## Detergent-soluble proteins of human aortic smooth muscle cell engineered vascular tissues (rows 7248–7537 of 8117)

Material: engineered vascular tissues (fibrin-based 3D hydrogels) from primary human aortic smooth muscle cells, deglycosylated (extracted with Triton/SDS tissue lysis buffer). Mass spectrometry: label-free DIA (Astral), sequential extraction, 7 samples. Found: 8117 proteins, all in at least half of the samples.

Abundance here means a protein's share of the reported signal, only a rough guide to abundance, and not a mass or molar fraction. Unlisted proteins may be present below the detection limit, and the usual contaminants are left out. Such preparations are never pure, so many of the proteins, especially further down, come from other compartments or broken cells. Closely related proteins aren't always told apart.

7248. SLC35D2, Nucleotide sugar transporter SLC35D2 | 2.5 ppm, usual location: Golgi
7249. GPRC5B, G-protein coupled receptor family C group 5 member B | 2.5 ppm, seen in 6 of 7, usual location: cell membrane and cytoplasmic vesicle membrane
7250. SEC61A2, Protein transport protein Sec61 subunit alpha isoform 2 | 2.5 ppm, seen in 6 of 7, usual location: endoplasmic reticulum
7251. TRAPPC14, Trafficking protein particle complex subunit 14 | 2.5 ppm, usual location: cytoplasm and cytoskeleton
7252. ARVCF, Splicing regulator ARVCF | 2.5 ppm, usual location: cell junction and adherens junction
7253. GPRIN1, G protein-regulated inducer of neurite outgrowth 1 | 2.5 ppm, usual location: cell membrane and cell projection
7254. RIC8B, Chaperone Ric-8B | 2.5 ppm, usual location: cytoplasm and cell cortex
7255. TBC1D4, TBC1 domain family member 4 | 2.5 ppm, usual location: cytoplasm
7256. OSBPL6, Oxysterol-binding protein-related protein 6 | 2.5 ppm, usual location: cytoplasm and cytosol
7257. PCDH9, Protocadherin-9 | 2.5 ppm, seen in 6 of 7, usual location: cell membrane
7258. RNF139, E3 ubiquitin-protein ligase RNF139 | 2.5 ppm, usual location: endoplasmic reticulum
7259. ZDHHC2, Palmitoyltransferase ZDHHC2 | 2.5 ppm, usual location: postsynaptic density and postsynaptic recycling endosome membrane
7260. CLDN14, Claudin-14 | 2.5 ppm, seen in 4 of 7, usual location: cell junction and tight junction
7261. RPS19BP1, Active regulator of SIRT1 | 2.5 ppm, usual location: nucleus and nucleolus
7262. ORC2, Origin recognition complex subunit 2 | 2.5 ppm, usual location: nucleus
7263. APOL3, Apolipoprotein L3 | 2.5 ppm, seen in 6 of 7, usual location: cytoplasm
7264. SLC25A35, Solute carrier family 25 member 35 | 2.5 ppm, usual location: mitochondrion
7265. PTN, Pleiotrophin | 2.5 ppm, seen in 6 of 7, usual location: secreted
7266. FBXW5, F-box/WD repeat-containing protein 5 | 2.5 ppm, usual location: cytoplasm
7267. TSTD1, Thiosulfate:glutathione sulfurtransferase | 2.5 ppm, seen in 4 of 7, usual location: cytoplasm and perinuclear region
7268. TAF1, Transcription initiation factor TFIID subunit 1 | 2.5 ppm, usual location: nucleus
7269. STRA6, Receptor for retinol uptake STRA6 | 2.5 ppm, seen in 4 of 7, usual location: cell membrane
7270. EEIG2, EEIG family member 2 | 2.5 ppm
7271. TUT4, Terminal uridylyltransferase 4 | 2.5 ppm, usual location: nucleus and cytoplasm
7272. HSPB2, Heat shock protein beta-2 | 2.5 ppm, seen in 6 of 7, usual location: cytoplasm and nucleus
7273. PDCD2, Programmed cell death protein 2 | 2.5 ppm, usual location: nucleus
7274. RHBDF2, Inactive rhomboid protein 2 | 2.5 ppm, usual location: endoplasmic reticulum and cell membrane
7275. CHAC2, Glutathione-specific gamma-glutamylcyclotransferase 2 | 2.5 ppm, seen in 6 of 7, usual location: cytoplasm and cytosol
7276. PKP1, Plakophilin-1 | 2.5 ppm, usual location: cell junction and desmosome
7277. USP33, Ubiquitin carboxyl-terminal hydrolase 33 | 2.5 ppm, usual location: cytoplasm and perinuclear region
7278. DHFR, Dihydrofolate reductase | 2.5 ppm, usual location: mitochondrion and cytoplasm
7279. TTN, Titin | 2.5 ppm, usual location: cytoplasm and nucleus
7280. C18orf21, UPF0711 protein C18orf21 | 2.5 ppm
7281. PMS2, Mismatch repair endonuclease PMS2 | 2.5 ppm, seen in 5 of 7, usual location: nucleus
7282. MBTPS1, Membrane-bound transcription factor site-1 protease | 2.5 ppm, usual location: endoplasmic reticulum and Golgi
7283. AFTPH, Aftiphilin | 2.5 ppm, usual location: cytoplasm and perinuclear region
7284. MEF2A, Myocyte-specific enhancer factor 2A | 2.5 ppm, usual location: nucleus
7285. IFT57, Intraflagellar transport protein 57 homolog | 2.5 ppm, usual location: cell projection and cilium
7286. CDK11A, Cyclin-dependent kinase 11A | 2.5 ppm, usual location: cytoplasm and nucleus
7287. LCA5, Lebercilin | 2.5 ppm, usual location: cytoplasm and cytoskeleton
7288. ITGA6, Integrin alpha-6 | 2.5 ppm, usual location: cell membrane
7289. RNF10, E3 ubiquitin-protein ligase RNF10 | 2.5 ppm, usual location: cytoplasm and nucleus
7290. ACTR8, Actin-related protein 8 | 2.4 ppm, usual location: nucleus and chromosome
7291. SCUBE3, Signal peptide, CUB and EGF-like domain-containing protein 3 | 2.4 ppm, seen in 4 of 7, usual location: secreted and cell surface
7292. ZKSCAN1, Zinc finger protein with KRAB and SCAN domains 1 | 2.4 ppm, usual location: nucleus
7293. LENG1, Leukocyte receptor cluster member 1 | 2.4 ppm
7294. TCP11L2, T-complex protein 11-like protein 2 | 2.4 ppm, usual location: cytoplasm and cytoskeleton
7295. RSBN1L, Lysine-specific demethylase RSBN1L | 2.4 ppm, usual location: nucleus
7296. ZNRF1, E3 ubiquitin-protein ligase ZNRF1 | 2.4 ppm, usual location: endosome and lysosome
7297. HRH1, Histamine H1 receptor | 2.4 ppm, seen in 5 of 7, usual location: cell membrane
7298. TLK1, Serine/threonine-protein kinase tousled-like 1 | 2.4 ppm, usual location: nucleus
7299. HHIPL1, HHIP-like protein 1 | 2.4 ppm, seen in 6 of 7, usual location: secreted
7300. ATOSB, Atos homolog protein B | 2.4 ppm, usual location: nucleus
7301. FASTKD1, FAST kinase domain-containing protein 1, mitochondrial | 2.4 ppm, seen in 6 of 7, usual location: mitochondrion
7302. CDK5RAP2, CDK5 regulatory subunit-associated protein 2 | 2.4 ppm, seen in 6 of 7, usual location: cytoplasm and cytoskeleton
7303. BRD1, Bromodomain-containing protein 1 | 2.4 ppm, usual location: nucleus and chromosome
7304. PIAS2, E3 SUMO-protein ligase PIAS2 | 2.4 ppm, usual location: nucleus and pml body
7305. CD5L, CD5 antigen-like | 2.4 ppm, usual location: secreted and cytoplasm
7306. ELF2, ETS-related transcription factor Elf-2 | 2.4 ppm, usual location: nucleus
7307. NOL12, Nucleolar protein 12 | 2.4 ppm, usual location: nucleus and nucleolus
7308. ZNF281, Zinc finger protein 281 | 2.4 ppm, seen in 6 of 7, usual location: nucleus
7309. RBMX2, RNA-binding motif protein, X-linked 2 | 2.4 ppm, usual location: nucleus
7310. PHLDB3, Pleckstrin homology-like domain family B member 3 | 2.4 ppm, seen in 6 of 7
7311. KCTD18, BTB/POZ domain-containing protein KCTD18 | 2.4 ppm
7312. CEP76, Centrosomal protein of 76 kDa | 2.4 ppm, usual location: cytoplasm and cytoskeleton
7313. DDO, D-aspartate oxidase | 2.4 ppm, seen in 4 of 7, usual location: peroxisome and cytoplasm
7314. ELL2, RNA polymerase II elongation factor ELL2 | 2.4 ppm, seen in 5 of 7, usual location: nucleus
7315. KLHL12, Kelch-like protein 12 | 2.4 ppm, seen in 6 of 7, usual location: cytoplasmic vesicle and copii-coated vesicle
7316. TMEM94, Transmembrane protein 94 | 2.4 ppm, usual location: endoplasmic reticulum
7317. ELK1, ETS domain-containing protein Elk-1 | 2.4 ppm, usual location: nucleus
7318. SETD1B, Histone-lysine N-methyltransferase SETD1B | 2.4 ppm, usual location: nucleus and chromosome
7319. FAAP100, Fanconi anemia core complex-associated protein 100 | 2.4 ppm, seen in 6 of 7, usual location: nucleus
7320. DHX33, ATP-dependent RNA helicase DHX33 | 2.4 ppm, usual location: nucleus and nucleolus
7321. MVB12B, Multivesicular body subunit 12B | 2.4 ppm, usual location: endosome and late endosome membrane
7322. LOXL4, Lysyl oxidase homolog 4 | 2.4 ppm, seen in 6 of 7, usual location: secreted and extracellular space
7323. SLC35B1, Solute carrier family 35 member B1 | 2.4 ppm, usual location: endoplasmic reticulum
7324. IFT56, Intraflagellar transport protein 56 | 2.4 ppm, usual location: cell projection and cilium
7325. AMOTL2, Angiomotin-like protein 2 | 2.4 ppm, usual location: recycling endosome and cytoplasm
7326. SH3BGRL2, SH3 domain-binding glutamic acid-rich-like protein 2 | 2.4 ppm, seen in 5 of 7, usual location: nucleus
7327. C15orf39, Uncharacterized protein C15orf39 | 2.4 ppm, seen in 5 of 7
7328. DNAJC14, DnaJ homolog subfamily C member 14 | 2.4 ppm, usual location: endoplasmic reticulum
7329. TMEM161A, Transmembrane protein 161A | 2.4 ppm, usual location: membrane
7330. SP2, Transcription factor Sp2 | 2.4 ppm, usual location: nucleus
7331. AGTPBP1, Cytosolic carboxypeptidase 1 | 2.4 ppm, usual location: cytoplasm and cytosol
7332. CHST11, Carbohydrate sulfotransferase 11 | 2.4 ppm, usual location: Golgi
7333. LRP5, Low-density lipoprotein receptor-related protein 5 | 2.4 ppm, seen in 5 of 7, usual location: membrane and endoplasmic reticulum
7334. ISG20L2, Interferon-stimulated 20 kDa exonuclease-like 2 | 2.4 ppm, usual location: nucleus and nucleolus
7335. COL21A1, Collagen alpha-1(XXI) chain | 2.4 ppm, seen in 5 of 7, usual location: secreted and extracellular space
7336. CLK2, Dual specificity protein kinase CLK2 | 2.4 ppm, seen in 5 of 7, usual location: nucleus
7337. APCS, Serum amyloid P-component | 2.4 ppm, seen in 6 of 7, usual location: secreted
7338. FIZ1, Flt3-interacting zinc finger protein 1 | 2.4 ppm, usual location: cytoplasm and nucleus
7339. MRPL52, Large ribosomal subunit protein mL52 | 2.4 ppm, usual location: mitochondrion
7340. RLIG1, RNA ligase 1 | 2.4 ppm
7341. ZBTB21, Zinc finger and BTB domain-containing protein 21 | 2.4 ppm, usual location: nucleus
7342. TXNDC16, Thioredoxin domain-containing protein 16 | 2.4 ppm, usual location: secreted and endoplasmic reticulum
7343. HMGXB4, HMG domain-containing protein 4 | 2.4 ppm, seen in 6 of 7, usual location: nucleus
7344. ST7, Suppressor of tumorigenicity 7 protein | 2.4 ppm, usual location: membrane
7345. AS3MT, Arsenite methyltransferase | 2.4 ppm, usual location: cytoplasm and cytosol
7346. PIAS1, E3 SUMO-protein ligase PIAS1 | 2.3 ppm, usual location: nucleus and pml body
7347. ETNK1, Ethanolamine kinase 1 | 2.3 ppm, usual location: cytoplasm
7348. KDM4A, Lysine-specific demethylase 4A | 2.3 ppm, usual location: nucleus
7349. CHSY3, Chondroitin sulfate synthase 3 | 2.3 ppm, usual location: Golgi
7350. MKS1, Tectonic-like complex member MKS1 | 2.3 ppm, usual location: cytoplasm and cytoskeleton
7351. EOLA1/EOLA2, Protein EOLA1 | 2.3 ppm
7352. GTDC1, tRNA-queuosine alpha-mannosyltransferase | 2.3 ppm, usual location: cytoplasm and nucleus
7353. MIB1, E3 ubiquitin-protein ligase MIB1 | 2.3 ppm, usual location: cytoplasm and cytoskeleton
7354. MAGI2, Membrane-associated guanylate kinase, WW and PDZ domain-containing protein 2 | 2.3 ppm, usual location: cytoplasm and late endosome
7355. KDM3A, Lysine-specific demethylase 3A | 2.3 ppm, usual location: cytoplasm and nucleus
7356. MAPKBP1, Mitogen-activated protein kinase-binding protein 1 | 2.3 ppm, usual location: cytoplasm and nucleus
7357. MAP2K5, Dual specificity mitogen-activated protein kinase kinase 5 | 2.3 ppm
7358. MOCOS, Molybdenum cofactor sulfurase | 2.3 ppm
7359. TAF5, Transcription initiation factor TFIID subunit 5 | 2.3 ppm, usual location: nucleus
7360. LRRC8D, Volume-regulated anion channel subunit LRRC8D | 2.3 ppm, usual location: cell membrane and endoplasmic reticulum
7361. RCOR3, REST corepressor 3 | 2.3 ppm, usual location: nucleus
7362. TBX3, T-box transcription factor TBX3 | 2.3 ppm, seen in 4 of 7, usual location: nucleus
7363. MRTFB, Myocardin-related transcription factor B | 2.3 ppm, usual location: nucleus
7364. FBXW11, F-box/WD repeat-containing protein 11 | 2.3 ppm, usual location: cytoplasm and nucleus
7365. ALKBH8, tRNA (carboxymethyluridine(34)-5-O)-methyltransferase ALKBH8 | 2.3 ppm, usual location: cytoplasm and nucleus
7366. NR4A2, Nuclear receptor subfamily 4 group A member 2 | 2.3 ppm, seen in 4 of 7, usual location: cytoplasm and nucleus
7367. TRIM24, Transcription intermediary factor 1-alpha | 2.3 ppm, usual location: nucleus and cytoplasm
7368. MED28, Mediator of RNA polymerase II transcription subunit 28 | 2.3 ppm, usual location: nucleus and cytoplasm
7369. NOL11, Nucleolar protein 11 | 2.3 ppm, usual location: nucleus and nucleolus
7370. XYLT1, Xylosyltransferase 1 | 2.3 ppm, usual location: Golgi and secreted
7371. FAM76B, Protein FAM76B | 2.3 ppm, usual location: nucleus
7372. USP38, Ubiquitin carboxyl-terminal hydrolase 38 | 2.3 ppm, usual location: cytoplasm and nucleus
7373. NDST2, Bifunctional heparan sulfate N-deacetylase/N-sulfotransferase 2 | 2.3 ppm, usual location: Golgi
7374. SIX5, Homeobox protein SIX5 | 2.3 ppm, usual location: cytoplasm and nucleus
7375. ENPP4, Bis(5'-adenosyl)-triphosphatase ENPP4 | 2.3 ppm, seen in 6 of 7, usual location: cell membrane
7376. PLEKHG2, Pleckstrin homology domain-containing family G member 2 | 2.3 ppm
7377. PLEK2, Pleckstrin-2 | 2.3 ppm, usual location: cell projection and lamellipodium membrane
7378. WRAP73, WD repeat-containing protein WRAP73 | 2.3 ppm, usual location: cytoplasm and cytoskeleton
7379. MAFK, Transcription factor MafK | 2.3 ppm, seen in 6 of 7, usual location: nucleus
7380. RGS12, Regulator of G-protein signaling 12 | 2.3 ppm, usual location: nucleus and cytoplasm
7381. ABTB2, Ankyrin repeat and BTB/POZ domain-containing protein 2 | 2.3 ppm, seen in 6 of 7
7382. ZNRF2, E3 ubiquitin-protein ligase ZNRF2 | 2.3 ppm, usual location: endosome membrane and lysosome
7383. RBAK, RB-associated KRAB zinc finger protein | 2.3 ppm, seen in 4 of 7, usual location: nucleus
7384. HPR, Haptoglobin-related protein | 2.3 ppm, usual location: secreted
7385. HUS1, Checkpoint protein HUS1 | 2.3 ppm, usual location: nucleus and cytoplasm
7386. CPEB2, Cytoplasmic polyadenylation element-binding protein 2 | 2.3 ppm, usual location: cytoplasm
7387. RAD17, Cell cycle checkpoint protein RAD17 | 2.3 ppm, usual location: nucleus and chromosome
7388. DESI2, Deubiquitinase DESI2 | 2.3 ppm, usual location: cytoplasm
7389. TRIM59, Tripartite motif-containing protein 59 | 2.3 ppm, usual location: endoplasmic reticulum
7390. MAP3K5, Mitogen-activated protein kinase kinase kinase 5 | 2.3 ppm, seen in 6 of 7, usual location: cytoplasm and endoplasmic reticulum
7391. TAF6L, TAF6-like RNA polymerase II p300/CBP-associated factor-associated factor 65 kDa subunit 6L | 2.3 ppm, usual location: nucleus
7392. CADPS2, Calcium-dependent secretion activator 2 | 2.3 ppm, usual location: cytoplasmic vesicle membrane and synapse
7393. TMEM175, Endosomal/lysosomal proton channel TMEM175 | 2.3 ppm, usual location: endosome membrane and lysosome
7394. ELF1, ETS-related transcription factor Elf-1 | 2.2 ppm, usual location: nucleus
7395. DDX31, ATP-dependent DNA helicase DDX31 | 2.2 ppm, seen in 5 of 7, usual location: nucleus and nucleolus
7396. TMCO4, Transmembrane and coiled-coil domain-containing protein 4 | 2.2 ppm, usual location: membrane
7397. WASF1, Actin-binding protein WASF1 | 2.2 ppm, usual location: cytoplasm and cytoskeleton
7398. SEMA3A, Semaphorin-3A | 2.2 ppm, usual location: secreted
7399. IQCJ-SCHIP1/SCHIP1, IQCJ-SCHIP1 readthrough transcript protein | 2.2 ppm, usual location: cell projection and axon
7400. SMC6, Structural maintenance of chromosomes protein 6 | 2.2 ppm, usual location: nucleus and chromosome
7401. KCNAB2, Voltage-gated potassium channel subunit beta-2 | 2.2 ppm, usual location: cytoplasm and membrane
7402. WWP2, NEDD4-like E3 ubiquitin-protein ligase WWP2 | 2.2 ppm, usual location: nucleus
7403. LIN9, Protein lin-9 homolog | 2.2 ppm, usual location: nucleus and nucleoplasm
7404. TMEM35B, Transmembrane protein 35B | 2.2 ppm, usual location: membrane
7405. GTPBP8, GTP-binding protein 8 | 2.2 ppm
7406. GDPD3, Lysophospholipase D GDPD3 | 2.2 ppm, usual location: membrane and cytoplasm
7407. METTL25, Probable methyltransferase-like protein 25 | 2.2 ppm, seen in 6 of 7
7408. FRA10AC1, Protein FRA10AC1 | 2.2 ppm, usual location: nucleus
7409. FAM162B, Protein FAM162B | 2.2 ppm, seen in 4 of 7, usual location: membrane
7410. WDR75, WD repeat-containing protein 75 | 2.2 ppm, seen in 6 of 7, usual location: nucleus and nucleolus
7411. KCTD3, BTB/POZ domain-containing protein KCTD3 | 2.2 ppm, usual location: cell membrane
7412. KDM5A, Lysine-specific demethylase 5A | 2.2 ppm, usual location: nucleus and nucleolus
7413. BAIAP2L1, BAR/IMD domain-containing adapter protein 2-like 1 | 2.2 ppm, seen in 6 of 7, usual location: cytoplasm and cytoskeleton
7414. RAD1, Cell cycle checkpoint protein RAD1 | 2.2 ppm, usual location: nucleus
7415. CNOT8, CCR4-NOT transcription complex subunit 8 | 2.2 ppm, usual location: cytoplasm and nucleus
7416. ORC5, Origin recognition complex subunit 5 | 2.2 ppm, usual location: nucleus and chromosome
7417. CLYBL, Citramalyl-CoA lyase, mitochondrial | 2.2 ppm, seen in 5 of 7, usual location: mitochondrion
7418. INTS8, Integrator complex subunit 8 | 2.2 ppm, usual location: nucleus and chromosome
7419. HMGCR, 3-hydroxy-3-methylglutaryl-coenzyme A reductase | 2.2 ppm, usual location: endoplasmic reticulum and peroxisome
7420. NLRP1, NACHT, LRR and PYD domains-containing protein 1 | 2.2 ppm, usual location: cytoplasm and cytosol
7421. ZHX1, Zinc fingers and homeoboxes protein 1 | 2.2 ppm, usual location: nucleus
7422. TPRN, Taperin | 2.2 ppm, seen in 5 of 7, usual location: cell projection and stereocilium
7423. KDM5B, Lysine-specific demethylase 5B | 2.2 ppm, seen in 6 of 7, usual location: nucleus
7424. GPT2, Alanine aminotransferase 2 | 2.2 ppm, seen in 5 of 7
7425. TOP3A, DNA topoisomerase 3-alpha | 2.2 ppm, seen in 6 of 7, usual location: mitochondrion
7426. DUS1L, tRNA-dihydrouridine(16/17) synthase [NAD(P)(+)]-like | 2.2 ppm, seen in 6 of 7, usual location: cytoplasm and nucleus
7427. SEMG2, Semenogelin-2 | 2.2 ppm, seen in 6 of 7, usual location: secreted
7428. ZNF827, Zinc finger protein 827 | 2.2 ppm, usual location: nucleus and chromosome
7429. RC3H2, Roquin-2 | 2.2 ppm, usual location: cytoplasm and p-body
7430. VEPH1, Ventricular zone-expressed PH domain-containing protein homolog 1 | 2.2 ppm, usual location: cell membrane
7431. MLX, Max-like protein X | 2.2 ppm, usual location: cytoplasm and nucleus
7432. EMSY, BRCA2-interacting transcriptional repressor EMSY | 2.2 ppm, usual location: nucleus
7433. UIMC1, BRCA1-A complex subunit RAP80 | 2.2 ppm, seen in 6 of 7, usual location: nucleus
7434. PEX7, Peroxisomal targeting signal 2 receptor | 2.2 ppm, usual location: cytoplasm and cytosol
7435. MCL1, Induced myeloid leukemia cell differentiation protein Mcl-1 | 2.2 ppm, usual location: membrane and cytoplasm
7436. TMEM260, Protein O-mannosyl-transferase TMEM260 | 2.2 ppm, usual location: endoplasmic reticulum and membrane
7437. TYW3, tRNA wybutosine-synthesizing protein 3 homolog | 2.2 ppm
7438. SLC23A2, Solute carrier family 23 member 2 | 2.2 ppm, usual location: cell membrane
7439. BPTF, Nucleosome-remodeling factor subunit BPTF | 2.2 ppm, usual location: cytoplasm and nucleus
7440. ZNF629, Zinc finger protein 629 | 2.1 ppm, usual location: nucleus
7441. CDK5RAP1, Mitochondrial tRNA methylthiotransferase CDK5RAP1 | 2.1 ppm, usual location: mitochondrion
7442. ANAPC10, Anaphase-promoting complex subunit 10 | 2.1 ppm
7443. JMJD7, Bifunctional peptidase and (3S)-lysyl hydroxylase JMJD7 | 2.1 ppm, usual location: nucleus and cytoplasm
7444. TCF20, Transcription factor 20 | 2.1 ppm, usual location: nucleus
7445. LMBR1, Limb region 1 protein homolog | 2.1 ppm, usual location: membrane
7446. PRPF40B, Pre-mRNA-processing factor 40 homolog B | 2.1 ppm, usual location: nucleus
7447. KAZN, Kazrin | 2.1 ppm, usual location: cytoplasm and cytoskeleton
7448. PON1, Serum paraoxonase/arylesterase 1 | 2.1 ppm, usual location: secreted and extracellular space
7449. KAT8, Histone acetyltransferase KAT8 | 2.1 ppm, usual location: nucleus and chromosome
7450. TXNRD3, Thioredoxin reductase 3 | 2.1 ppm, usual location: cytoplasm and nucleus
7451. UNKL, Putative E3 ubiquitin-protein ligase UNKL | 2.1 ppm, usual location: cytoplasm and nucleus
7452. VMAC, Vimentin-type intermediate filament-associated coiled-coil protein | 2.1 ppm, seen in 4 of 7, usual location: cytoplasm
7453. MGAT5, Alpha-1,6-mannosylglycoprotein 6-beta-N-acetylglucosaminyltransferase A | 2.1 ppm, usual location: Golgi and secreted
7454. NRG1, Pro-neuregulin-1, membrane-bound isoform | 2.1 ppm, seen in 6 of 7, usual location: cell membrane and secreted
7455. ARHGAP23, Rho GTPase-activating protein 23 | 2.1 ppm
7456. PAN2, PAN2-PAN3 deadenylation complex catalytic subunit PAN2 | 2.1 ppm, usual location: cytoplasm and p-body
7457. TPPP3, Tubulin polymerization-promoting protein family member 3 | 2.1 ppm, seen in 6 of 7, usual location: cytoplasm and cytoskeleton
7458. NCOA4, Nuclear receptor coactivator 4 | 2.1 ppm, usual location: cytoplasmic vesicle and autophagosome
7459. MTMR11, Myotubularin-related protein 11 | 2.1 ppm
7460. SLC16A6, Monocarboxylate transporter 7 | 2.1 ppm, seen in 6 of 7, usual location: basolateral cell membrane
7461. RRN3, RNA polymerase I-specific transcription initiation factor RRN3 | 2.1 ppm, usual location: nucleus and nucleolus
7462. PAN3, PAN2-PAN3 deadenylation complex subunit PAN3 | 2.1 ppm, seen in 6 of 7, usual location: cytoplasm and p-body
7463. PAAT, ATPase PAAT | 2.1 ppm, usual location: cytoplasm and mitochondrion
7464. SYTL3, Synaptotagmin-like protein 3 | 2.1 ppm, seen in 6 of 7, usual location: endomembrane system
7465. NFYC, Nuclear transcription factor Y subunit gamma | 2.1 ppm, usual location: nucleus
7466. DACT1, Dapper homolog 1 | 2.1 ppm, seen in 6 of 7, usual location: cytoplasm and nucleus
7467. PCNX3, Pecanex-like protein 3 | 2.1 ppm, usual location: membrane
7468. SMC5, Structural maintenance of chromosomes protein 5 | 2.1 ppm, usual location: nucleus and chromosome
7469. EGR2, E3 SUMO-protein ligase EGR2 | 2.1 ppm, seen in 5 of 7, usual location: nucleus
7470. WWOX, WW domain-containing oxidoreductase | 2.1 ppm, seen in 6 of 7, usual location: cytoplasm and nucleus
7471. DSN1, Kinetochore-associated protein DSN1 homolog | 2.1 ppm, usual location: nucleus and chromosome
7472. TSEN54, tRNA-splicing endonuclease subunit Sen54 | 2.1 ppm, usual location: nucleus and nucleolus
7473. ARHGEF28, Rho guanine nucleotide exchange factor 28 | 2.1 ppm, usual location: cytoplasm and cell membrane
7474. CEP104, Centrosomal protein of 104 kDa | 2.1 ppm, seen in 6 of 7, usual location: cell projection and cilium
7475. BCAR3, Breast cancer anti-estrogen resistance protein 3 | 2.1 ppm, usual location: cytoplasm and cell junction
7476. SCARA5, Scavenger receptor class A member 5 | 2.1 ppm, seen in 4 of 7, usual location: cell membrane
7477. CENPV, Centromere protein V | 2.1 ppm, usual location: chromosome and centromere
7478. LPIN3, Phosphatidate phosphatase LPIN3 | 2.1 ppm, seen in 6 of 7, usual location: nucleus
7479. SERGEF, Secretion-regulating guanine nucleotide exchange factor | 2.1 ppm, seen in 6 of 7, usual location: cytoplasm and nucleus
7480. C1QB, Complement C1q subcomponent subunit B | 2.1 ppm, seen in 6 of 7, usual location: secreted and cell surface
7481. MMP11, Stromelysin-3 | 2.1 ppm, seen in 6 of 7, usual location: secreted and extracellular space
7482. KDM1B, Lysine-specific histone demethylase 2 | 2.1 ppm, usual location: nucleus and chromosome
7483. MADD, MAP kinase-activating death domain protein | 2.1 ppm, usual location: cell membrane and cytoplasm
7484. KLHL5, Kelch-like protein 5 | 2.1 ppm, seen in 6 of 7, usual location: cytoplasm and cytoskeleton
7485. TOR2A, Torsin-2A | 2.1 ppm, usual location: endoplasmic reticulum
7486. TK1, Thymidine kinase, cytosolic | 2 ppm, seen in 4 of 7, usual location: cytoplasm
7487. TTC7A, Tetratricopeptide repeat protein 7A | 2 ppm, usual location: cytoplasm and cell membrane
7488. ZEB2, Zinc finger E-box-binding homeobox 2 | 2 ppm, usual location: nucleus and chromosome
7489. MDN1, Midasin | 2 ppm, seen in 5 of 7, usual location: nucleus and nucleolus
7490. HIVEP2, Transcription factor HIVEP2 | 2 ppm, usual location: nucleus
7491. HDDC3, Guanosine-3',5'-bis(diphosphate) 3'-pyrophosphohydrolase MESH1 | 2 ppm
7492. WDR53, WD repeat-containing protein 53 | 2 ppm
7493. POLRMT, DNA-directed RNA polymerase, mitochondrial | 2 ppm, usual location: mitochondrion
7494. SLC16A7, Monocarboxylate transporter 2 | 2 ppm, usual location: cell membrane and basolateral cell membrane
7495. BTBD2, BTB/POZ domain-containing protein 2 | 2 ppm, usual location: cytoplasm
7496. RGS2, Regulator of G-protein signaling 2 | 2 ppm, seen in 4 of 7, usual location: cell membrane and cytoplasm
7497. YJU2B, Probable splicing factor YJU2B | 2 ppm, seen in 6 of 7, usual location: nucleus
7498. PIAS4, E3 SUMO-protein ligase PIAS4 | 2 ppm, usual location: nucleus and pml body
7499. KLHL7, Kelch-like protein 7 | 2 ppm, seen in 5 of 7, usual location: nucleus and cytoplasm
7500. MTRF1, Peptide chain release factor 1, mitochondrial | 2 ppm, usual location: mitochondrion
7501. CCNL2, Cyclin-L2 | 2 ppm, usual location: nucleus and nucleoplasm
7502. TMTC2, Protein O-mannosyl-transferase TMTC2 | 2 ppm, seen in 5 of 7, usual location: membrane and endoplasmic reticulum
7503. KLF12, Krueppel-like factor 12 | 2 ppm, seen in 6 of 7, usual location: nucleus
7504. LRRK2, Leucine-rich repeat serine/threonine-protein kinase 2 | 2 ppm, seen in 6 of 7, usual location: cytoplasmic vesicle and perikaryon
7505. GPC4, Glypican-4 | 2 ppm, seen in 5 of 7, usual location: cell membrane and secreted
7506. ZNF318, Zinc finger protein 318 | 2 ppm, usual location: nucleus
7507. EDNRB, Endothelin receptor type B | 2 ppm, seen in 5 of 7, usual location: cell membrane
7508. CYBA, Cytochrome b-245 light chain | 2 ppm, seen in 6 of 7, usual location: cell membrane
7509. SENP2, Sentrin-specific protease 2 | 2 ppm, usual location: nucleus and nuclear pore complex
7510. NCOA1, Nuclear receptor coactivator 1 | 2 ppm, usual location: nucleus
7511. ZBTB11, Zinc finger and BTB domain-containing protein 11 | 2 ppm, seen in 4 of 7, usual location: nucleus and nucleolus
7512. RBL2, Retinoblastoma-like protein 2 | 2 ppm, usual location: nucleus
7513. ARHGAP44, Rho GTPase-activating protein 44 | 2 ppm, usual location: cell projection and dendritic spine
7514. VDR, Vitamin D3 receptor | 2 ppm, usual location: nucleus and cytoplasm
7515. MAPK8IP3, C-Jun-amino-terminal kinase-interacting protein 3 | 2 ppm, seen in 6 of 7, usual location: cytoplasm and Golgi
7516. FMNL1, Formin-like protein 1 | 2 ppm, seen in 4 of 7, usual location: cytoplasm and cell membrane
7517. UBN1, Ubinuclein-1 | 2 ppm, usual location: nucleus and nucleoplasm
7518. EBF1, Transcription factor COE1 | 2 ppm, usual location: nucleus
7519. CNNM2, Metal transporter CNNM2 | 2 ppm, usual location: cell membrane
7520. BCORL1, BCL-6 corepressor-like protein 1 | 2 ppm, usual location: nucleus
7521. DIRAS1, GTP-binding protein Di-Ras1 | 2 ppm, seen in 4 of 7, usual location: cell membrane
7522. ZMYM3, Zinc finger MYM-type protein 3 | 2 ppm, seen in 5 of 7, usual location: nucleus
7523. MIDEAS, Mitotic deacetylase-associated SANT domain protein | 2 ppm, usual location: nucleus
7524. FOXC2, Forkhead box protein C2 | 2 ppm, seen in 6 of 7, usual location: nucleus
7525. ZFP36L2, mRNA decay activator protein ZFP36L2 | 2 ppm, seen in 6 of 7, usual location: nucleus and cytoplasm
7526. CRACD, Capping protein-inhibiting regulator of actin dynamics | 2 ppm, seen in 5 of 7, usual location: cytoplasm and cytosol
7527. PITPNM2, Membrane-associated phosphatidylinositol transfer protein 2 | 2 ppm, seen in 6 of 7, usual location: endomembrane system
7528. SPICE1, Spindle and centriole-associated protein 1 | 2 ppm, seen in 6 of 7, usual location: cytoplasm and cytoskeleton
7529. DENND5B, DENN domain-containing protein 5B | 2 ppm, usual location: membrane
7530. GAL3ST4, Galactose-3-O-sulfotransferase 4 | 2 ppm, usual location: Golgi
7531. MAST3, Microtubule-associated serine/threonine-protein kinase 3 | 2 ppm, seen in 6 of 7, usual location: cytoplasm
7532. SLC26A6, Solute carrier family 26 member 6 | 2 ppm, seen in 5 of 7, usual location: cell membrane and apical cell membrane
7533. DPH6, Diphthine--ammonia ligase | 2 ppm
7534. FNIP1, Folliculin-interacting protein 1 | 2 ppm, usual location: lysosome and cytoplasm
7535. INO80B, INO80 complex subunit B | 2 ppm, usual location: nucleus and nucleolus
7536. ANLN, Anillin | 2 ppm, seen in 6 of 7, usual location: nucleus and cytoplasm
7537. CRPPA, D-ribitol-5-phosphate cytidylyltransferase | 2 ppm, usual location: cytoplasm and cytosol